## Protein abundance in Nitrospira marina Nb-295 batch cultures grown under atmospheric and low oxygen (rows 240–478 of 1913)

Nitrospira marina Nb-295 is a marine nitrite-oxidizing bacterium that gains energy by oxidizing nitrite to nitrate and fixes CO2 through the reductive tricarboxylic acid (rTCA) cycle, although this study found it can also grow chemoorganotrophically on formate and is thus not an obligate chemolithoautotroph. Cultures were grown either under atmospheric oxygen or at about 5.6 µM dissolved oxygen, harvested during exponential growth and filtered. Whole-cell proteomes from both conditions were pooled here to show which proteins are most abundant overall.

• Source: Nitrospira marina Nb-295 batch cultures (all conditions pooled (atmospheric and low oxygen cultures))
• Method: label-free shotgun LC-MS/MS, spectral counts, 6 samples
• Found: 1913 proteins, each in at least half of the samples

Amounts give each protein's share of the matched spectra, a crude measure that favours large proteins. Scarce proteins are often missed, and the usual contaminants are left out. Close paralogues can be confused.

| rank | id | protein | share (%) |
| --- | --- | --- | --- |
| 240 | 2597407106 | LX98DRAFT_0627 Sialic acid synthase | 0.1 |
| 241 | 2597410136 | LX98DRAFT_3657 ATP phosphoribosyltransferase, regulatory subunit | 0.1 |
| 242 | 2597407157 | LX98DRAFT_0678 Cytochrome c, mono- and diheme variants | 0.1 |
| 243 | 2597406816 | LX98DRAFT_0337 LL-diaminopimelate aminotransferase apoenzyme (EC 2.6.1.83) | 0.1 |
| 244 | 2597408071 | LX98DRAFT_1592 cysteine synthase (EC 2.5.1.47) | 0.1 |
| 245 | 2597410739 | LX98DRAFT_4260 FOG: HEAT repeat | 0.1 |
| 246 | 2597406550 | LX98DRAFT_0071 Cytochrome C oxidase, cbb3-type, subunit III | 0.1 |
| 247 | 2597408256 | LX98DRAFT_1777 Protein of unknown function (DUF3386) | 0.1 |
| 248 | 2597410102 | LX98DRAFT_3623 FOG: TPR repeat | 0.099 |
| 249 | 2597409842 | LX98DRAFT_3363 Zn-ribbon protein, possibly nucleic acid-binding | 0.099 |
| 250 | 2597406676 | LX98DRAFT_0197 vacuolar-type H(+)-translocating pyrophosphatase | 0.099 |
| 251 | 2597408359 | LX98DRAFT_1880 translation elongation factor 2 (EF-2/EF-G) | 0.099 |
| 252 | 2597410665 | LX98DRAFT_4186 glutamate-1-semialdehyde-2,1-aminomutase | 0.098 |
| 253 | 2597410135 | LX98DRAFT_3656 primary replicative DNA helicase (EC 3.6.1.-) | 0.098 |
| 254 | 2597407654 | LX98DRAFT_1175 ATP-binding cassette protein, ChvD family | 0.098 |
| 255 | 2597407526 | LX98DRAFT_1047 microcin-processing peptidase 2. Unknown type peptidase. MEROPS family U62 | 0.097 |
| 256 | 2597408392 | LX98DRAFT_1913 LysM domain | 0.097 |
| 257 | 2597407807 | LX98DRAFT_1328 phosphoglucomutase, alpha-D-glucose phosphate-specific | 0.097 |
| 258 | 2597408664 | LX98DRAFT_2185 CBS domain | 0.096 |
| 259 | 2597407027 | LX98DRAFT_0548 C-terminal peptidase (prc) | 0.096 |
| 260 | 2597408885 | LX98DRAFT_2406 Uncharacterized protein conserved in bacteria | 0.096 |
| 261 | 2597407238 | LX98DRAFT_0759 Uncharacterized protein involved in exopolysaccharide biosynthesis | 0.096 |
| 262 | 2597408432 | LX98DRAFT_1953 seryl-tRNA synthetase (EC 6.1.1.11) | 0.096 |
| 263 | 2597409519 | LX98DRAFT_3040 Predicted glycosyltransferases | 0.096 |
| 264 | 2597407527 | LX98DRAFT_1048 microcin-processing peptidase 1. Unknown type peptidase. MEROPS family U62 | 0.096 |
| 265 | 2597410239 | LX98DRAFT_3760 Response regulator containing CheY-like receiver, AAA-type ATPase, and DNA-binding domains | 0.096 |
| 266 | 2597409806 | LX98DRAFT_3327 hypothetical protein | 0.095 |
| 267 | 2597408837 | LX98DRAFT_2358 Response regulator containing CheY-like receiver, AAA-type ATPase, and DNA-binding domains | 0.095 |
| 268 | 2597406558 | LX98DRAFT_0079 Outer membrane protein and related peptidoglycan-associated (lipo)proteins | 0.095 |
| 269 | 2597409586 | LX98DRAFT_3107 NADH (or F420H2) dehydrogenase, subunit C | 0.094 |
| 270 | 2597408734 | LX98DRAFT_2255 ATP-dependent proteinase. Serine peptidase. MEROPS family S16 | 0.094 |
| 271 | 2597408941 | LX98DRAFT_2462 PRC-barrel domain | 0.094 |
| 272 | 2597407730 | LX98DRAFT_1251 glycogen synthase (ADP-glucose) | 0.093 |
| 273 | 2597410483 | LX98DRAFT_4004 glycerol 3-phosphate dehydrogenase (NAD(P)+) (EC 1.1.1.94) | 0.093 |
| 274 | 2597407083 | LX98DRAFT_0604 hypothetical protein | 0.093 |
| 275 | 2597409730 | LX98DRAFT_3251 6-phosphofructokinase | 0.093 |
| 276 | 2597409717 | LX98DRAFT_3238 Domain of unknown function (DUF4403) | 0.093 |
| 277 | 2597410737 | LX98DRAFT_4258 HEAT repeats | 0.092 |
| 278 | 2597409998 | LX98DRAFT_3519 Peptidyl-prolyl cis-trans isomerase (rotamase) - cyclophilin family | 0.092 |
| 279 | 2597406507 | LX98DRAFT_0028 Bacterial nucleoid DNA-binding protein | 0.092 |
| 280 | 2597409936 | LX98DRAFT_3457 ribosomal protein S5, bacterial/organelle type | 0.092 |
| 281 | 2597410118 | LX98DRAFT_3639 Cytochrome C oxidase, cbb3-type, subunit III | 0.092 |
| 282 | 2597410540 | LX98DRAFT_4061 ATP synthase, F1 delta subunit | 0.091 |
| 283 | 2597408334 | LX98DRAFT_1855 hypothetical protein | 0.091 |
| 284 | 2597408369 | LX98DRAFT_1890 phosphoribosylformylglycinamidine synthase subunit II (EC 6.3.5.3) | 0.09 |
| 285 | 2597408087 | LX98DRAFT_1608 type VI secretion protein IcmF | 0.09 |
| 286 | 2597408157 | LX98DRAFT_1678 two component, sigma54 specific, transcriptional regulator, Fis family | 0.09 |
| 287 | 2597410141 | LX98DRAFT_3662 Thymidylate synthase complementing protein | 0.09 |
| 288 | 2597408328 | LX98DRAFT_1849 HEAT repeats | 0.089 |
| 289 | 2597408883 | LX98DRAFT_2404 Uncharacterized conserved protein | 0.089 |
| 290 | 2597407512 | LX98DRAFT_1033 Response regulator containing CheY-like receiver, AAA-type ATPase, and DNA-binding domains | 0.089 |
| 291 | 2597408291 | LX98DRAFT_1812 aspartyl/glutamyl-tRNA(Asn/Gln) amidotransferase subunit B (EC 6.3.5.-) | 0.089 |
| 292 | 2597407168 | LX98DRAFT_0689 WD domain, G-beta repeat | 0.088 |
| 293 | 2597409874 | LX98DRAFT_3395 Putative S-adenosyl-L-methionine-dependent methyltransferase | 0.088 |
| 294 | 2597407014 | LX98DRAFT_0535 hypothetical protein | 0.088 |
| 295 | 2597409084 | LX98DRAFT_2605 Protein of unknown function (DUF3365) | 0.088 |
| 296 | 2597410274 | LX98DRAFT_3795 Molecular chaperone (small heat shock protein) | 0.087 |
| 297 | 2597410508 | LX98DRAFT_4029 hypothetical protein | 0.087 |
| 298 | 2597408870 | LX98DRAFT_2391 ABC-type Fe3+-hydroxamate transport system, periplasmic component | 0.087 |
| 299 | 2597410676 | LX98DRAFT_4197 transaminase, acetylornithine/succinylornithine family | 0.087 |
| 300 | 2597410120 | LX98DRAFT_3641 hopanoid biosynthesis associated radical SAM protein HpnH | 0.087 |
| 301 | 2597408288 | LX98DRAFT_1809 aspartyl/glutamyl-tRNA(Asn/Gln) amidotransferase subunit A (EC 6.3.5.-) | 0.087 |
| 302 | 2597407771 | LX98DRAFT_1292 Dienelactone hydrolase and related enzymes | 0.087 |
| 303 | 2597409495 | LX98DRAFT_3016 UDP-N-acetylglucosamine diphosphorylase/glucosamine-1-phosphate N-acetyltransferase | 0.086 |
| 304 | 2597410495 | LX98DRAFT_4016 LSU ribosomal protein L20P | 0.086 |
| 305 | 2597409329 | LX98DRAFT_2850 Phosphoketolase | 0.085 |
| 306 | 2597407764 | LX98DRAFT_1285 acetyl-CoA carboxylase, biotin carboxylase subunit | 0.085 |
| 307 | 2597406894 | LX98DRAFT_0415 malate dehydrogenase (NAD) (EC 1.1.1.37) | 0.085 |
| 308 | 2597409494 | LX98DRAFT_3015 glutamine--fructose-6-phosphate transaminase | 0.085 |
| 309 | 2597407517 | LX98DRAFT_1038 SSU ribosomal protein S9P | 0.085 |
| 310 | 2597406663 | LX98DRAFT_0184 Xaa-Pro aminopeptidase | 0.084 |
| 311 | 2597407213 | LX98DRAFT_0734 ABC-type polysaccharide/polyol phosphate transport system, ATPase component | 0.084 |
| 312 | 2597409964 | LX98DRAFT_3485 transcription antitermination protein nusG | 0.084 |
| 313 | 2597409523 | LX98DRAFT_3044 Uncharacterized protein conserved in bacteria (DUF2320) | 0.084 |
| 314 | 2597408963 | LX98DRAFT_2484 Predicted dehydrogenases and related proteins | 0.084 |
| 315 | 2597410564 | LX98DRAFT_4085 Domain of unknown function (DUF4340) | 0.083 |
| 316 | 2597406927 | LX98DRAFT_0448 Aspartate/tyrosine/aromatic aminotransferase | 0.083 |
| 317 | 2597408323 | LX98DRAFT_1844 LPP20 lipoprotein | 0.083 |
| 318 | 2597410561 | LX98DRAFT_4082 ABC-type multidrug transport system, ATPase component | 0.083 |
| 319 | 2597410374 | LX98DRAFT_3895 hypothetical protein | 0.083 |
| 320 | 2597408074 | LX98DRAFT_1595 Superfamily II DNA and RNA helicases | 0.082 |
| 321 | 2597406735 | LX98DRAFT_0256 Rubrerythrin | 0.082 |
| 322 | 2597407544 | LX98DRAFT_1065 glycyl-tRNA synthetase beta chain (EC 6.1.1.14) | 0.082 |
| 323 | 2597409565 | LX98DRAFT_3086 L-threonine aldolase (EC 4.1.2.5) | 0.081 |
| 324 | 2597408886 | LX98DRAFT_2407 Uncharacterized conserved protein | 0.081 |
| 325 | 2597408866 | LX98DRAFT_2387 cobyrinic acid a,c-diamide synthase | 0.081 |
| 326 | 2597408282 | LX98DRAFT_1803 Aspartate/tyrosine/aromatic aminotransferase | 0.081 |
| 327 | 2597408193 | LX98DRAFT_1714 nitrogen regulatory protein P-II family | 0.08 |
| 328 | 2597409962 | LX98DRAFT_3483 LSU ribosomal protein L1P | 0.08 |
| 329 | 2597409772 | LX98DRAFT_3293 lysyl-tRNA synthetase, class II (EC 6.1.1.6) | 0.08 |
| 330 | 2597406556 | LX98DRAFT_0077 tol-pal system protein YbgF | 0.08 |
| 331 | 2597409963 | LX98DRAFT_3484 LSU ribosomal protein L11P | 0.079 |
| 332 | 2597408553 | LX98DRAFT_2074 AIG2-like family | 0.079 |
| 333 | 2597410407 | LX98DRAFT_3928 rod shape-determining protein MreB | 0.079 |
| 334 | 2597409542 | LX98DRAFT_3063 glutamyl-tRNA synthetase (EC 6.1.1.17) | 0.079 |
| 335 | 2597410465 | LX98DRAFT_3986 MoxR-like ATPases | 0.078 |
| 336 | 2597406627 | LX98DRAFT_0148 Pyruvate:ferredoxin oxidoreductase and related 2-oxoacid:ferredoxin oxidoreductases, delta subunit | 0.078 |
| 337 | 2597410116 | LX98DRAFT_3637 Cytochrome c | 0.078 |
| 338 | 2597409733 | LX98DRAFT_3254 DNA-directed RNA polymerase, omega subunit | 0.078 |
| 339 | 2597408337 | LX98DRAFT_1858 glutamate-5-semialdehyde dehydrogenase (EC 1.2.1.41) | 0.078 |
| 340 | 2597410674 | LX98DRAFT_4195 argininosuccinate lyase (EC 4.3.2.1) | 0.078 |
| 341 | 2597407139 | LX98DRAFT_0660 Carboxypeptidase regulatory-like domain | 0.078 |
| 342 | 2597407521 | LX98DRAFT_1042 prolyl-tRNA synthetase (EC 6.1.1.15) | 0.078 |
| 343 | 2597409463 | LX98DRAFT_2984 Uncharacterized conserved protein | 0.077 |
| 344 | 2597407239 | LX98DRAFT_0760 Type II secretory pathway, component ExeA (predicted ATPase) | 0.077 |
| 345 | 2597408431 |  | 0.077 |
| 346 | 2597406548 | LX98DRAFT_0069 FOG: HEAT repeat | 0.077 |
| 347 | 2597409188 | LX98DRAFT_2709 LSU ribosomal protein L9P | 0.077 |
| 348 | 2597408033 | LX98DRAFT_1554 pseudouridine synthase | 0.077 |
| 349 | 2597410681 | LX98DRAFT_4202 radical SAM additional 4Fe4S-binding SPASM domain | 0.077 |
| 350 | 2597406933 | LX98DRAFT_0454 Bacterial nucleoid DNA-binding protein | 0.077 |
| 351 | 2597409920 | LX98DRAFT_3441 RNA polymerase, sigma 54 subunit, RpoN/SigL | 0.077 |
| 352 | 2597409226 | LX98DRAFT_2747 GNAT-family acetyltransferase TIGR03103 | 0.076 |
| 353 | 2597410004 | LX98DRAFT_3525 Enoyl-[acyl-carrier-protein] reductase | 0.076 |
| 354 | 2597410069 | LX98DRAFT_3590 UDP-N-acetylmuramate--L-alanine ligase (EC 6.3.2.8) | 0.076 |
| 355 | 2597410505 | LX98DRAFT_4026 argininosuccinate synthase (EC 6.3.4.5) | 0.076 |
| 356 | 2597407023 | LX98DRAFT_0544 thiazole-phosphate synthase | 0.076 |
| 357 | 2597408420 | LX98DRAFT_1941 hypothetical protein | 0.076 |
| 358 | 2597409924 | LX98DRAFT_3445 LSU ribosomal protein L17P | 0.076 |
| 359 | 2597408389 | LX98DRAFT_1910 DNA ligase, NAD-dependent | 0.076 |
| 360 | 2597410494 | LX98DRAFT_4015 phenylalanyl-tRNA synthetase beta subunit (EC 6.1.1.20) | 0.076 |
| 361 | 2597410356 | LX98DRAFT_3877 Protein of unknown function (DUF1264) | 0.076 |
| 362 | 2597410589 | LX98DRAFT_4110 Glycosyl transferase family 2 | 0.076 |
| 363 | 2597407234 | LX98DRAFT_0755 Predicted pyridoxal phosphate-dependent enzyme apparently involved in regulation of cell wall biogenesis | 0.076 |
| 364 | 2597410429 | LX98DRAFT_3950 Ribulose-5-phosphate 4-epimerase and related epimerases and aldolases | 0.076 |
| 365 | 2597409928 | LX98DRAFT_3449 30S ribosomal protein S13 | 0.076 |
| 366 | 2597407884 | LX98DRAFT_1405 Paraquat-inducible protein B | 0.076 |
| 367 | 2597409438 | LX98DRAFT_2959 GTP-binding protein YchF | 0.075 |
| 368 | 2597410002 | LX98DRAFT_3523 3-oxoacyl-[acyl-carrier-protein] reductase (EC 1.1.1.100) | 0.075 |
| 369 | 2597407110 | LX98DRAFT_0631 serine palmitoyltransferase (EC 2.3.1.50) | 0.075 |
| 370 | 2597407952 | LX98DRAFT_1473 hypothetical protein | 0.075 |
| 371 | 2597409552 | LX98DRAFT_3073 2-isopropylmalate synthase (EC 2.3.3.13) | 0.074 |
| 372 | 2597407235 | LX98DRAFT_0756 Predicted nucleoside-diphosphate sugar epimerases | 0.074 |
| 373 | 2597408862 | LX98DRAFT_2383 ATP:cob(I)alamin adenosyltransferase | 0.074 |
| 374 | 2597409447 | LX98DRAFT_2968 RNA recognition motif | 0.074 |
| 375 | 2597406996 | LX98DRAFT_0517 Starvation-inducible outer membrane lipoprotein | 0.074 |
| 376 | 2597409892 | LX98DRAFT_3413 ferric uptake regulator, Fur family | 0.074 |
| 377 | 2597407018 | LX98DRAFT_0539 proteasome, alpha subunit, bacterial type | 0.074 |
| 378 | 2597409943 | LX98DRAFT_3464 LSU ribosomal protein L14P | 0.074 |
| 379 | 2597408066 | LX98DRAFT_1587 Dinucleotide-utilizing enzymes involved in molybdopterin and thiamine biosynthesis family 2 | 0.073 |
| 380 | 2597409673 | LX98DRAFT_3194 Serine-pyruvate aminotransferase/archaeal aspartate aminotransferase | 0.073 |
| 381 | 2597408455 | LX98DRAFT_1976 Peroxiredoxin | 0.073 |
| 382 | 2597407049 | LX98DRAFT_0570 Fe-S cluster protector protein | 0.073 |
| 383 | 2597408799 | LX98DRAFT_2320 Protein of unknown function (DUF3365) | 0.073 |
| 384 | 2597407309 | LX98DRAFT_0830 bacterioferritin | 0.073 |
| 385 | 2597408262 | LX98DRAFT_1783 Putative MetA-pathway of phenol degradation | 0.073 |
| 386 | 2597406881 | LX98DRAFT_0402 Carboxypeptidase regulatory-like domain | 0.073 |
| 387 | 2597407786 | LX98DRAFT_1307 HEAT repeats | 0.073 |
| 388 | 2597406994 | LX98DRAFT_0515 Heavy-metal resistance | 0.072 |
| 389 | 2597409690 | LX98DRAFT_3211 hypothetical protein | 0.072 |
| 390 | 2597406932 | LX98DRAFT_0453 (R)-citramalate synthase | 0.072 |
| 391 | 2597409225 | LX98DRAFT_2746 hydrolase, peptidase M42 family | 0.072 |
| 392 | 2597408019 | LX98DRAFT_1540 ATP-dependent 26S proteasome regulatory subunit | 0.072 |
| 393 | 2597407307 | LX98DRAFT_0828 DNA-directed DNA polymerase III (polc) | 0.072 |
| 394 | 2597408875 | LX98DRAFT_2396 amino acid ABC transporter substrate-binding protein, PAAT family (TC 3.A.1.3.-) | 0.072 |
| 395 | 2597408034 | LX98DRAFT_1555 GMP synthase (glutamine-hydrolyzing) (EC 6.3.5.2) | 0.072 |
| 396 | 2597407197 | LX98DRAFT_0718 TPR repeat | 0.071 |
| 397 | 2597406569 | LX98DRAFT_0090 pterin-4-alpha-carbinolamine dehydratase (EC 4.2.1.96) | 0.071 |
| 398 | 2597409227 | LX98DRAFT_2748 asparagine synthase (glutamine-hydrolyzing) | 0.071 |
| 399 | 2597407408 | LX98DRAFT_0929 circadian clock protein KaiC | 0.071 |
| 400 | 2597409663 | LX98DRAFT_3184 6-phosphogluconate dehydrogenase (decarboxylating) (EC 1.1.1.44) | 0.071 |
| 401 | 2597408543 | LX98DRAFT_2064 3-deoxy-D-arabinoheptulosonate-7-phosphate synthase (EC 2.5.1.54) | 0.071 |
| 402 | 2597409935 | LX98DRAFT_3456 ribosomal protein L30, bacterial/organelle | 0.07 |
| 403 | 2597410446 | LX98DRAFT_3967 Response regulator containing CheY-like receiver, AAA-type ATPase, and DNA-binding domains | 0.07 |
| 404 | 2597408676 | LX98DRAFT_2197 malto-oligosyltrehalose synthase | 0.07 |
| 405 | 2597409571 | LX98DRAFT_3092 phosphoribosylamine--glycine ligase (EC 6.3.4.13) | 0.07 |
| 406 | 2597406673 | LX98DRAFT_0194 protease FtsH subunit HflK | 0.07 |
| 407 | 2597406931 | LX98DRAFT_0452 aspartate kinase (EC 2.7.2.4) | 0.069 |
| 408 | 2597406987 | LX98DRAFT_0508 Protein of unknown function (DUF2959) | 0.069 |
| 409 | 2597410174 | LX98DRAFT_3695 glucokinase, proteobacterial type | 0.069 |
| 410 | 2597406929 | LX98DRAFT_0450 threonine synthase | 0.069 |
| 411 | 2597407774 | LX98DRAFT_1295 Nucleoside-diphosphate-sugar epimerases | 0.069 |
| 412 | 2597409853 | LX98DRAFT_3374 ATP phosphoribosyltransferase (homohexameric) (EC 2.4.2.17) | 0.069 |
| 413 | 2597408091 | LX98DRAFT_1612 type VI secretion protein, VC_A0107 family | 0.068 |
| 414 | 2597408693 | LX98DRAFT_2214 mannose-1-phosphate guanylyltransferase/mannose-6-phosphate isomerase | 0.068 |
| 415 | 2597406982 | LX98DRAFT_0503 Uncharacterized protein conserved in bacteria | 0.068 |
| 416 | 2597408398 | LX98DRAFT_1919 tryptophan synthase, beta chain (EC 4.2.1.20) | 0.068 |
| 417 | 2597408947 | LX98DRAFT_2468 PRC-barrel domain | 0.068 |
| 418 | 2597406742 | LX98DRAFT_0263 DNA topoisomerase IV subunit B (EC 5.99.1.3) | 0.068 |
| 419 | 2597409848 | LX98DRAFT_3369 1-(5-phosphoribosyl)-5-[(5-phosphoribosylamino)methylideneamino] imidazole-4-carboxamide isomerase (EC 5.3.1.16) | 0.067 |
| 420 | 2597409932 | LX98DRAFT_3453 Adenylate kinase (EC 2.7.4.3) | 0.067 |
| 421 | 2597406873 | LX98DRAFT_0394 Bacterial Cytochrome Ubiquinol Oxidase | 0.067 |
| 422 | 2597407236 | LX98DRAFT_0757 SLBB domain/Polysaccharide biosynthesis/export protein | 0.067 |
| 423 | 2597410295 | LX98DRAFT_3816 CBS domain | 0.067 |
| 424 | 2597410179 | LX98DRAFT_3700 homospermidine synthase (spermidine-specific) (EC 2.5.1.45) | 0.067 |
| 425 | 2597410526 | LX98DRAFT_4047 chromosomal replication initiator protein DnaA | 0.067 |
| 426 | 2597408344 | LX98DRAFT_1865 signal peptide peptidase SppA, 36K type | 0.066 |
| 427 | 2597410076 | LX98DRAFT_3597 UDP-N-acetylmuramoylalanyl-D-glutamate--2,6-diaminopimelate ligase (EC 6.3.2.13) | 0.066 |
| 428 | 2597410652 | LX98DRAFT_4173 ATPases involved in chromosome partitioning | 0.066 |
| 429 | 2597409085 | LX98DRAFT_2606 Carboxypeptidase regulatory-like domain | 0.066 |
| 430 | 2597410014 | LX98DRAFT_3535 ribose-phosphate pyrophosphokinase | 0.066 |
| 431 | 2597408603 | LX98DRAFT_2124 Gamma-glutamyl phosphate reductase | 0.066 |
| 432 | 2597408329 | LX98DRAFT_1850 HEAT repeats | 0.066 |
| 433 | 2597408391 | LX98DRAFT_1912 AAA domain (dynein-related subfamily) | 0.065 |
| 434 | 2597407161 | LX98DRAFT_0682 arginyl-tRNA synthetase (EC 6.1.1.19) | 0.065 |
| 435 | 2597407729 | LX98DRAFT_1250 fumarase, class I, homodimeric (EC 4.2.1.2) | 0.065 |
| 436 | 2597409556 | LX98DRAFT_3077 acetolactate synthase, small subunit (EC 2.2.1.6) | 0.065 |
| 437 | 2597410316 | LX98DRAFT_3837 hypothetical protein | 0.065 |
| 438 | 2597407109 | LX98DRAFT_0630 Predicted nucleoside-diphosphate-sugar epimerase | 0.065 |
| 439 | 2597407688 | LX98DRAFT_1209 hypothetical protein | 0.064 |
| 440 | 2597406854 | LX98DRAFT_0375 Periplasmic glucans biosynthesis protein | 0.064 |
| 441 | 2597409934 | LX98DRAFT_3455 LSU ribosomal protein L15P | 0.064 |
| 442 | 2597407522 | LX98DRAFT_1043 RIP metalloprotease RseP | 0.064 |
| 443 | 2597410140 | LX98DRAFT_3661 Tetratricopeptide repeat/TPR repeat | 0.064 |
| 444 | 2597409593 | LX98DRAFT_3114 Tetratricopeptide repeat/TPR repeat | 0.064 |
| 445 | 2597410536 | LX98DRAFT_4057 ParB/RepB/Spo0J family partition protein | 0.064 |
| 446 | 2597409939 | LX98DRAFT_3460 Ribosomal protein S8 | 0.064 |
| 447 | 2597408010 | LX98DRAFT_1531 Enterobacterial TraT complement resistance protein | 0.064 |
| 448 | 2597409499 | LX98DRAFT_3020 methionyl-tRNA synthetase (EC 6.1.1.10) | 0.064 |
| 449 | 2597408085 | LX98DRAFT_1606 type VI secretion protein, VC_A0114 family | 0.064 |
| 450 | 2597408675 | LX98DRAFT_2196 glucose-1-phosphate adenylyltransferase | 0.063 |
| 451 | 2597406506 | LX98DRAFT_0027 hypothetical protein | 0.063 |
| 452 | 2597409938 | LX98DRAFT_3459 LSU ribosomal protein L6P | 0.063 |
| 453 | 2597408985 | LX98DRAFT_2506 Peroxiredoxin | 0.063 |
| 454 | 2597409913 | LX98DRAFT_3434 3-dehydroquinate synthase (EC 4.2.3.4) | 0.063 |
| 455 | 2597409735 | LX98DRAFT_3256 TIGR00255 family protein | 0.063 |
| 456 | 2597408393 | LX98DRAFT_1914 anthranilate synthase, component I (EC 4.1.3.27) | 0.062 |
| 457 | 2597409952 | LX98DRAFT_3473 50S ribosomal protein L4, bacterial/organelle | 0.062 |
| 458 | 2597409481 | LX98DRAFT_3002 PAS domain S-box | 0.062 |
| 459 | 2597410176 | LX98DRAFT_3697 periplasmic serine protease, Do/DeqQ family | 0.061 |
| 460 | 2597409427 | LX98DRAFT_2948 Universal stress protein UspA and related nucleotide-binding proteins | 0.061 |
| 461 | 2597410114 | LX98DRAFT_3635 Cytochrome b subunit of the bc complex | 0.061 |
| 462 | 2597409062 | LX98DRAFT_2583 polyphosphate kinase 1 | 0.061 |
| 463 | 2597408251 | LX98DRAFT_1772 hypothetical protein | 0.061 |
| 464 | 2597410010 | LX98DRAFT_3531 single stranded DNA-binding protein (ssb) | 0.061 |
| 465 | 2597408367 | LX98DRAFT_1888 Peroxiredoxin | 0.061 |
| 466 | 2597407394 | LX98DRAFT_0915 Domain of unknown function (DUF4091) | 0.06 |
| 467 | 2597407224 | LX98DRAFT_0745 Glycosyltransferase | 0.06 |
| 468 | 2597409458 | LX98DRAFT_2979 Response regulator receiver domain | 0.06 |
| 469 | 2597407612 | LX98DRAFT_1133 citrate synthase (EC 2.3.3.1) | 0.06 |
| 470 | 2597408373 | LX98DRAFT_1894 phosphoribosylaminoimidazole-succinocarboxamide synthase (EC 6.3.2.6) | 0.06 |
| 471 | 2597408582 | LX98DRAFT_2103 Molecular chaperone GrpE (heat shock protein) | 0.06 |
| 472 | 2597408135 | LX98DRAFT_1656 nucleoside diphosphate kinase (EC 2.7.4.6) | 0.06 |
| 473 | 2597406871 | LX98DRAFT_0392 Transcriptional regulator containing GAF, AAA-type ATPase, and DNA binding domains | 0.06 |
| 474 | 2597410449 | LX98DRAFT_3970 CRISPR-associated protein, TIGR02710 family | 0.06 |
| 475 | 2597409946 | LX98DRAFT_3467 LSU ribosomal protein L16P | 0.059 |
| 476 | 2597410073 | LX98DRAFT_3594 UDP-N-acetylmuramoylalanine--D-glutamate ligase (EC 6.3.2.9) | 0.059 |
| 477 | 2597408018 | LX98DRAFT_1539 RNA recognition motif | 0.059 |
| 478 | 2597407689 | LX98DRAFT_1210 hypothetical protein | 0.059 |